# Felis catus SCFD1 – Sec1 family domain containing 1

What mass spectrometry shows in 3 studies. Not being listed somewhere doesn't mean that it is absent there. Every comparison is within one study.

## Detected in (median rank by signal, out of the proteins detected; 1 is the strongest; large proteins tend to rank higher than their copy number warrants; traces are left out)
- oocytes	#730 of 3200 (1 study)
- renal cortex	#800 of 2600 (1 study)
- connective tissue	#1000 of 1800 (1 study)
- renal medulla	#1300 of 2400 (1 study)